**Mycolicibacterium smegmatis ssuD, Nitrilotriacetate monooxygenase component A**

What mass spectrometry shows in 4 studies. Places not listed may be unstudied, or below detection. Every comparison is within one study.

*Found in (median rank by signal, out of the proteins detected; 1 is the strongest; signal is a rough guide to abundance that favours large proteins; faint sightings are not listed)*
- cultured cells [no. 1800 of 3600 (3 studies, 1700 to 2400)]

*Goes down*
- heat shock 45 °C for 3 h vs 37 °C, wild type [Mycolicibacterium smegmatis MC2 155 cultures grown in 7H9 medium]: 6.8-fold (n=3)

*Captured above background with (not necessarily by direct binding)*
- HA-Mce4A pull-down vs HA control [anti-HA immunoprecipitates from Mycolicibacterium smegmatis mc2155 cultures]: 4.1-fold (n=2)